# CMBL, Carboxymethylenebutenolidase homolog, Gallus gallus

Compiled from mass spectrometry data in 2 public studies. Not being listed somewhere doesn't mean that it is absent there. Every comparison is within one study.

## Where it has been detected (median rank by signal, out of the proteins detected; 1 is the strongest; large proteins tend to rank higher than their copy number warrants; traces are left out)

• liver [rank 1000 of 5300 (1 study)]

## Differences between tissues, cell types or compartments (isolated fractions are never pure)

• migrasomes (collagen) vs cell body, in Gallus gallus embryo cells: 3.1-fold lower (n=3)
• migrasomes (trypsin) vs cell body, in Gallus gallus embryo cells: 3.3-fold lower (n=2)